Title: Uncharacterized protein (A0A287AJR1), Sus scrofa

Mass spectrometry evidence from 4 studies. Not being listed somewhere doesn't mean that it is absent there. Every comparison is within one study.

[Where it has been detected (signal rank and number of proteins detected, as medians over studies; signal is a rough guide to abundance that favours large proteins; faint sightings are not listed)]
* sperm	rank 530 of 1300 (1 study)
* sperm	rank 1000 of 1700 (1 study)

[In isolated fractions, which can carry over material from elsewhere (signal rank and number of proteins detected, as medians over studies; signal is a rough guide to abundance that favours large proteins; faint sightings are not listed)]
* seminal plasma, extracellular vesicles	rank 62 of 1400 (2 studies, 42 to 82)